# PA1675 (Smr domain-containing protein) in Pseudomonas aeruginosa [Q9I350]

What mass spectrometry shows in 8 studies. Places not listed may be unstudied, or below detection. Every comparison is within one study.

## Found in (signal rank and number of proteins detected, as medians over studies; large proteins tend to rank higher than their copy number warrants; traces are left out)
- cultured cells (Pseudomonas aeruginosa with Pseudomonas phage WCHPA-P1)	no. 1400 of 3400 (1 study)
- cultured cells	no. 1900 of 3500 (6 studies, 1500 to 2400)
- cultured cells (Pseudomonas aeruginosa with Pseudomonas phage phiKZ)	no. 1900 of 3000 (2 studies, 1500 to 2200)